**Oryza sativa FAH – Fumarylacetoacetase [Q6H7M1]**

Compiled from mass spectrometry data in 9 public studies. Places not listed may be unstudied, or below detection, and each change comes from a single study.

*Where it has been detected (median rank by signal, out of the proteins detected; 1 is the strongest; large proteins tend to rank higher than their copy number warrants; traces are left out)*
seed; no. 370 of 6000 (1 study)
leaf (Oryza sativa with Magnaporthe oryzae); no. 240 of 2300 (1 study)
shoot (Oryza sativa with Rhizoctonia solani); no. 390 of 4300 (1 study)
shoot; no. 410 of 4300 (1 study)
cultured cells; no. 290 of 1900 (1 study)
leaf; no. 500 of 4500 (6 studies, 290 to 1800)
seedling; no. 740 of 4200 (1 study)
leaf (Oryza sativa with Schizotetranychus oryzae); no. 340 of 510 (1 study)

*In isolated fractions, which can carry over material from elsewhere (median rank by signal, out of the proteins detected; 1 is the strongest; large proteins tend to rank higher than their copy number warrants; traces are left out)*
shoot, extracellular vesicles; no. 1200 of 3900 (1 study)

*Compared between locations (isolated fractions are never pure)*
Oryza sativa; seed vs leaf: 2.4-fold higher (n=3)